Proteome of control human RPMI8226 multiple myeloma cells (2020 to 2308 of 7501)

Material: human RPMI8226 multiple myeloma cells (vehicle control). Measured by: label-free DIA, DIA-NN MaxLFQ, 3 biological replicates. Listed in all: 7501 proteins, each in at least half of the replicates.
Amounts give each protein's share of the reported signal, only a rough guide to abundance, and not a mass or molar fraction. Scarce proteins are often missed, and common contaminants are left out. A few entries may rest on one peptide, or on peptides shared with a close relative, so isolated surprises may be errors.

rank,symbol,protein,share (ppm)
2020,INPP5D,"Phosphatidylinositol 3,4,5-trisphosphate 5-phosphatase 1",59
2021,VPS25,Vacuolar protein-sorting-associated protein 25,59
2022,UBR4,E3 ubiquitin-protein ligase UBR4,59
2023,ARF5,ADP-ribosylation factor 5,59
2024,CPSF2,Cleavage and polyadenylation specificity factor subunit 2,59
2025,ARFGAP2,ADP-ribosylation factor GTPase-activating protein 2,59
2026,DNAJC11,DnaJ homolog subfamily C member 11,59
2027,AGPS,"Alkyldihydroxyacetonephosphate synthase, peroxisomal",59
2028,NRAS,GTPase NRas,59
2029,MAIP1,"m-AAA protease-interacting protein 1, mitochondrial",59
2030,CBX1,Chromobox protein homolog 1,58
2031,POGLUT1,Protein O-glucosyltransferase 1,58
2032,PLGRKT,Plasminogen receptor (KT),58
2033,MRPS26,Small ribosomal subunit protein mS26,58
2034,GALM,Galactose mutarotase,58
2035,GPKOW,G-patch domain and KOW motifs-containing protein,58
2036,NDRG3,Protein NDRG3,58
2037,SEC16A,Protein transport protein Sec16A,58
2038,NUDT8,Mitochondrial coenzyme A diphosphatase NUDT8,58
2039,HDGFL2,Hepatoma-derived growth factor-related protein 2,58
2040,NCBP1,Nuclear cap-binding protein subunit 1,58
2041,STAG1,Cohesin subunit SA-1,58
2042,PPME1,Protein phosphatase methylesterase 1,58
2043,PNKP,Bifunctional polynucleotide phosphatase/kinase,58
2044,SACS,Sacsin,58
2045,KRTCAP2,Dolichyl-diphosphooligosaccharide--protein glycosyltransferase subunit KCP2,58
2046,SRP19,Signal recognition particle 19 kDa protein,58
2047,ERAP2,Endoplasmic reticulum aminopeptidase 2,58
2048,AAAS,Aladin,58
2049,GRHPR,Glyoxylate reductase/hydroxypyruvate reductase,58
2050,HCCS,Holocytochrome c-type synthase,58
2051,HIBADH,"3-hydroxyisobutyrate dehydrogenase, mitochondrial",58
2052,ADPGK,ADP-dependent glucokinase,58
2053,SDAD1,Protein SDA1 homolog,58
2054,MRPS31,Small ribosomal subunit protein mS31,57
2055,MRPL43,Large ribosomal subunit protein mL43,57
2056,CYP51A1,Lanosterol 14-alpha demethylase,57
2057,STK24,Serine/threonine-protein kinase 24,57
2058,TMEM168,Transmembrane protein 168,57
2059,CDK11B,Cyclin-dependent kinase 11B,57
2060,FN1,Fibronectin,57
2061,NCAPH,Condensin complex subunit 2,57
2062,ARHGAP45,Rho GTPase-activating protein 45,57
2063,EMC2,ER membrane protein complex subunit 2,57
2064,SCAMP2,Secretory carrier-associated membrane protein 2,57
2065,PALD1,Paladin,57
2066,NCAPD2,Condensin complex subunit 1,57
2067,CBS,Cystathionine beta-synthase,57
2068,SKIC3,Superkiller complex protein 3,57
2069,C11orf54,Ester hydrolase C11orf54,57
2070,DDX55,ATP-dependent RNA helicase DDX55,57
2071,NDUFAF4,NADH dehydrogenase [ubiquinone] 1 alpha subcomplex assembly factor 4,57
2072,MGAT2,"Alpha-1,6-mannosyl-glycoprotein 2-beta-N-acetylglucosaminyltransferase",57
2073,ARMT1,Damage-control phosphatase ARMT1,57
2074,MRPS27,Small ribosomal subunit protein mS27,57
2075,POLDIP3,Polymerase delta-interacting protein 3,57
2076,PIGS,GPI-anchor transamidase component PIGS,57
2077,NUCB2,Nucleobindin-2,57
2078,CUL4B,Cullin-4B,57
2079,LIG3,DNA ligase 3,57
2080,DOHH,Deoxyhypusine hydroxylase,57
2081,MRPL3,Large ribosomal subunit protein uL3m,57
2082,USP10,Ubiquitin carboxyl-terminal hydrolase 10,57
2083,RAB3GAP2,Rab3 GTPase-activating protein non-catalytic subunit,57
2084,OGA,Protein O-GlcNAcase,57
2085,HAVCR2,Hepatitis A virus cellular receptor 2,57
2086,NUP88,Nuclear pore complex protein Nup88,56
2087,KDM1A,Lysine-specific histone demethylase 1A,56
2088,COQ5,"2-methoxy-6-polyprenyl-1,4-benzoquinol methylase, mitochondrial",56
2089,SPRYD4,SPRY domain-containing protein 4,56
2090,SCFD1,Sec1 family domain-containing protein 1,56
2091,SLC25A1,"Tricarboxylate transport protein, mitochondrial",56
2092,MTX2,Metaxin-2,56
2093,POLD1,DNA polymerase delta catalytic subunit,56
2094,RDH13,Retinol dehydrogenase 13,56
2095,CADM1,Cell adhesion molecule 1,56
2096,UTP15,U3 small nucleolar RNA-associated protein 15 homolog,56
2097,ATAD1,Outer mitochondrial transmembrane helix translocase,56
2098,MRPS22,Small ribosomal subunit protein mS22,56
2099,DIDO1,Death-inducer obliterator 1,56
2100,RTF2,Replication termination factor 2,56
2101,NUP54,Nucleoporin p54,56
2102,POLR2L,"DNA-directed RNA polymerases I, II, and III subunit RPABC5",56
2103,ADPRS,ADP-ribosylhydrolase ARH3,56
2104,ZC3H11A,Zinc finger CCCH domain-containing protein 11A,56
2105,MDC1,Mediator of DNA damage checkpoint protein 1,56
2106,DCTN1,Dynactin subunit 1,56
2107,YJU2,Splicing factor YJU2,56
2108,AMMECR1,Nuclear protein AMMECR1,56
2109,ADGRE2,Adhesion G protein-coupled receptor E2,56
2110,FNBP4,Formin-binding protein 4,55
2111,YKT6,Synaptobrevin homolog YKT6,55
2112,ADGRE5,Adhesion G protein-coupled receptor E5,55
2113,ARIH1,E3 ubiquitin-protein ligase ARIH1,55
2114,HINT2,Adenosine 5'-monophosphoramidase HINT2,55
2115,CHERP,Calcium homeostasis endoplasmic reticulum protein,55
2116,ARPP19,cAMP-regulated phosphoprotein 19,55
2117,RRP1,Ribosomal RNA processing protein 1 homolog A,55
2118,MRPS17,Small ribosomal subunit protein uS17m,55
2119,BPNT2,"Golgi-resident adenosine 3',5'-bisphosphate 3'-phosphatase",55
2120,MRPL22,Large ribosomal subunit protein uL22m,55
2121,GGA1,ADP-ribosylation factor-binding protein GGA1,55
2122,IFI30,Gamma-interferon-inducible lysosomal thiol reductase,55
2123,FBXL18,F-box/LRR-repeat protein 18,55
2124,MPHOSPH10,U3 small nucleolar ribonucleoprotein protein MPP10,55
2125,TIA1,Cytotoxic granule associated RNA binding protein TIA1,55
2126,NFKB1,Nuclear factor NF-kappa-B p105 subunit,55
2127,UTP20,Small subunit processome component 20 homolog,55
2128,PPP6R1,Serine/threonine-protein phosphatase 6 regulatory subunit 1,55
2129,ISCU,Iron-sulfur cluster assembly enzyme ISCU,55
2130,CLASP1,CLIP-associating protein 1,55
2131,FRG1,Protein FRG1,55
2132,NELFCD,Negative elongation factor C/D,55
2133,GCLC,Glutamate--cysteine ligase catalytic subunit,55
2134,CD2AP,CD2-associated protein,55
2135,THYN1,Thymocyte nuclear protein 1,55
2136,TIMM10,Mitochondrial import inner membrane translocase subunit Tim10,55
2137,PPP6C,Serine/threonine-protein phosphatase 6 catalytic subunit,55
2138,LSM14A,Protein LSM14 homolog A,55
2139,EXOSC9,Exosome complex component RRP45,55
2140,ELOVL5,Very long chain fatty acid elongase 5,55
2141,BRK1,Protein BRICK1,55
2142,DESI1,Desumoylating isopeptidase 1,55
2143,CHMP4B,Charged multivesicular body protein 4b,54
2144,PRRC2A,Protein PRRC2A,54
2145,NIBAN2,Protein Niban 2,54
2146,TIMM9,Mitochondrial import inner membrane translocase subunit Tim9,54
2147,PIP4K2A,Phosphatidylinositol 5-phosphate 4-kinase type-2 alpha,54
2148,SKIC2,Superkiller complex protein 2,54
2149,NENF,Neudesin,54
2150,ARHGEF1,Rho guanine nucleotide exchange factor 1,54
2151,TASOR,Protein TASOR,54
2152,RELA,Transcription factor p65,54
2153,IST1,IST1 homolog,54
2154,CASP6,Caspase-6,54
2155,MRPL24,Large ribosomal subunit protein uL24m,54
2156,TPM1,Tropomyosin alpha-1 chain,54
2157,NDRG1,Protein NDRG1,54
2158,RBBP5,Retinoblastoma-binding protein 5,54
2159,YY1,Transcriptional repressor protein YY1,54
2160,HDHD3,Haloacid dehalogenase-like hydrolase domain-containing protein 3,54
2161,RUSF1,RUS family member 1,54
2162,SART1,U4/U6.U5 tri-snRNP-associated protein 1,54
2163,NOL6,Nucleolar protein 6,53
2164,THOC1,THO complex subunit 1,53
2165,APIP,Methylthioribulose-1-phosphate dehydratase,53
2166,NUDT2,Bis(5'-nucleosyl)-tetraphosphatase [asymmetrical],53
2167,MRPL20,Large ribosomal subunit protein bL20m,53
2168,FTSJ3,pre-rRNA 2'-O-ribose RNA methyltransferase FTSJ3,53
2169,PPP3CA,Protein phosphatase 3 catalytic subunit alpha,53
2170,ETHE1,"Persulfide dioxygenase ETHE1, mitochondrial",53
2171,ALOX5AP,Arachidonate 5-lipoxygenase-activating protein,53
2172,UTP4,U3 small nucleolar RNA-associated protein 4 homolog,53
2173,GOLT1B,Vesicle transport protein GOT1B,53
2174,PBXIP1,Pre-B-cell leukemia transcription factor-interacting protein 1,53
2175,MAGED2,Melanoma-associated antigen D2,53
2176,RETREG3,Reticulophagy regulator 3,53
2177,CCDC22,Coiled-coil domain-containing protein 22,53
2178,BLM,RecQ-like DNA helicase BLM,53
2179,CLPTM1L,Lipid scramblase CLPTM1L,53
2180,RBM38,RNA-binding protein 38,53
2181,DUS3L,tRNA-dihydrouridine(47) synthase [NAD(P)(+)]-like,53
2182,RPIA,Ribose-5-phosphate isomerase,53
2183,SMAP1,Stromal membrane-associated protein 1,53
2184,MT-ND5,NADH-ubiquinone oxidoreductase chain 5,53
2185,OGFOD1,Prolyl 3-hydroxylase OGFOD1,52
2186,ZNF638,Zinc finger protein 638,52
2187,GNS,N-acetylglucosamine-6-sulfatase,52
2188,GLA,Alpha-galactosidase A,52
2189,EIF1AD,Probable RNA-binding protein EIF1AD,52
2190,WBP11,WW domain-binding protein 11,52
2191,SLC25A22,Mitochondrial glutamate carrier 1,52
2192,MSH3,DNA mismatch repair protein Msh3,52
2193,SQSTM1,Sequestosome-1,52
2194,TMEM41B,Transmembrane protein 41B,52
2195,RBM10,RNA-binding protein 10,52
2196,DDX20,Probable ATP-dependent RNA helicase DDX20,52
2197,FNTA,Protein farnesyltransferase/geranylgeranyltransferase type-1 subunit alpha,52
2198,SH3BP1,SH3 domain-binding protein 1,52
2199,IMP3,U3 small nucleolar ribonucleoprotein protein IMP3,52
2200,CUL3,Cullin-3,52
2201,PPFIBP2,Liprin-beta-2,52
2202,NECAP2,Adaptin ear-binding coat-associated protein 2,52
2203,LCP2,Lymphocyte cytosolic protein 2,52
2204,ORMDL2,ORM1-like protein 2,52
2205,MPHOSPH6,M-phase phosphoprotein 6,52
2206,KDM2A,Lysine-specific demethylase 2A,52
2207,CPSF4,Cleavage and polyadenylation specificity factor subunit 4,52
2208,POLR1A,DNA-directed RNA polymerase I subunit RPA1,52
2209,PAM16,Mitochondrial import inner membrane translocase subunit TIM16,52
2210,DHX29,ATP-dependent RNA helicase DHX29,52
2211,FYTTD1,UAP56-interacting factor,52
2212,EIF2B2,Translation initiation factor eIF2B subunit beta,52
2213,BMS1,Ribosome biogenesis protein BMS1 homolog,52
2214,LACTB,"Serine beta-lactamase-like protein LACTB, mitochondrial",52
2215,CCDC12,Coiled-coil domain-containing protein 12,52
2216,PAK1IP1,p21-activated protein kinase-interacting protein 1,52
2217,PREP,Prolyl endopeptidase,52
2218,PRP4K,Serine/threonine-protein kinase PRP4 homolog,52
2219,MRPL54,Large ribosomal subunit protein mL54,51
2220,STAG2,Cohesin subunit SA-2,51
2221,GYG1,Glycogenin-1,51
2222,NECTIN1,Nectin-1,51
2223,SLX9,Ribosome biogenesis protein SLX9 homolog,51
2224,DDX56,Probable ATP-dependent RNA helicase DDX56,51
2225,DPF2,Zinc finger protein ubi-d4,51
2226,MTHFS,5-formyltetrahydrofolate cyclo-ligase,51
2227,RBM28,RNA-binding protein 28,51
2228,MYO18A,Unconventional myosin-XVIIIa,51
2229,SLC16A1,Monocarboxylate transporter 1,51
2230,DDX41,Probable ATP-dependent RNA helicase DDX41,51
2231,PWP1,Periodic tryptophan protein 1 homolog,51
2232,RNF2,E3 ubiquitin-protein ligase RING2,51
2233,JSRP1,Junctional sarcoplasmic reticulum protein 1,51
2234,ZCCHC8,Zinc finger CCHC domain-containing protein 8,51
2235,COQ8A,"Atypical kinase COQ8A, mitochondrial",51
2236,XPNPEP1,Xaa-Pro aminopeptidase 1,51
2237,TMEM214,Transmembrane protein 214,51
2238,CEBPZ,CCAAT/enhancer-binding protein zeta,51
2239,SIGMAR1,Sigma non-opioid intracellular receptor 1,51
2240,MAPK13,Mitogen-activated protein kinase 13,51
2241,TMEM167A,Protein kish-A,51
2242,PUDP,Pseudouridine-5'-phosphatase,51
2243,PITHD1,PITH domain-containing protein 1,51
2244,UBE2G1,Ubiquitin-conjugating enzyme E2 G1,50
2245,CUX1,Homeobox protein cut-like 1,50
2246,FLOT1,Flotillin-1,50
2247,SLC43A3,Equilibrative nucleobase transporter 1,50
2248,GPATCH11,G patch domain-containing protein 11,50
2249,ATAD3B,ATPase family AAA domain-containing protein 3B,50
2250,TMEM70,"Transmembrane protein 70, mitochondrial",50
2251,VAMP7,Vesicle-associated membrane protein 7,50
2252,DMRT1,Doublesex- and mab-3-related transcription factor 1,50
2253,NOL10,Nucleolar protein 10,50
2254,DMXL2,DmX-like protein 2,50
2255,NUP160,Nuclear pore complex protein Nup160,50
2256,MRPL42,Large ribosomal subunit protein mL42,50
2257,CSTF3,Cleavage stimulation factor subunit 3,50
2258,CD2BP2,CD2 antigen cytoplasmic tail-binding protein 2,50
2259,PRKAB1,5'-AMP-activated protein kinase subunit beta-1,50
2260,FLAD1,FAD synthase,50
2261,CHAC2,Glutathione-specific gamma-glutamylcyclotransferase 2,50
2262,PUS1,Pseudouridylate synthase 1 homolog,50
2263,SIN3A,Paired amphipathic helix protein Sin3a,50
2264,PNO1,RNA-binding protein PNO1,50
2265,DNAJB14,DnaJ homolog subfamily B member 14,50
2266,NFS1,Cysteine desulfurase,50
2267,YARS2,"Tyrosine--tRNA ligase, mitochondrial",50
2268,G3BP2,Ras GTPase-activating protein-binding protein 2,50
2269,CWC27,Spliceosome-associated protein CWC27 homolog,50
2270,WRNIP1,ATPase WRNIP1,50
2271,MRPS18B,Small ribosomal subunit protein mS40,49
2272,CIAO1,Probable cytosolic iron-sulfur protein assembly protein CIAO1,49
2273,INTS3,Integrator complex subunit 3,49
2274,GSK3B,Glycogen synthase kinase-3 beta,49
2275,MRPS16,Small ribosomal subunit protein bS16m,49
2276,PPP1R8,Nuclear inhibitor of protein phosphatase 1,49
2277,BCL2,Apoptosis regulator Bcl-2,49
2278,SFSWAP,"Splicing factor, suppressor of white-apricot homolog",49
2279,RFT1,Man(5)GlcNAc(2)-PP-dolichol translocation protein RFT1,49
2280,EXOSC6,Exosome complex component MTR3,49
2281,PITRM1,"Presequence protease, mitochondrial",49
2282,OGT,UDP-N-acetylglucosamine--peptide N-acetylglucosaminyltransferase 110 kDa subunit,49
2283,GNL1,Guanine nucleotide-binding protein-like 1,49
2284,PLAA,Phospholipase A-2-activating protein,49
2285,UBXN7,UBX domain-containing protein 7,49
2286,GUK1,Guanylate kinase,49
2287,H1-0,Histone H1.0,49
2288,ZBTB38,Zinc finger and BTB domain-containing protein 38,49
2289,ZC3HAV1,Zinc finger CCCH-type antiviral protein 1,49
2290,PKN1,Serine/threonine-protein kinase N1,49
2291,PAPSS1,Bifunctional 3'-phosphoadenosine 5'-phosphosulfate synthase 1,49
2292,KLC1,Kinesin light chain 1,49
2293,GLG1,Golgi apparatus protein 1,49
2294,F10,Coagulation factor X,49
2295,CHAMP1,Chromosome alignment-maintaining phosphoprotein 1,49
2296,STIM1,Stromal interaction molecule 1,49
2297,AAGAB,Alpha- and gamma-adaptin-binding protein p34,49
2298,PARN,Poly(A)-specific ribonuclease PARN,49
2299,POLR2B,DNA-directed RNA polymerase II subunit RPB2,49
2300,TFIP11,Tuftelin-interacting protein 11,49
2301,PAXX,Protein PAXX,49
2302,GCLM,Glutamate--cysteine ligase regulatory subunit,49
2303,CTDSPL2,CTD small phosphatase-like protein 2,49
2304,PACSIN1,Protein kinase C and casein kinase substrate in neurons protein 1,49
2305,BYSL,Bystin,48
2306,IFT25,Intraflagellar transport protein 25 homolog,48
2307,SLC7A1,High affinity cationic amino acid transporter 1,48
2308,LSM12,Protein LSM12,48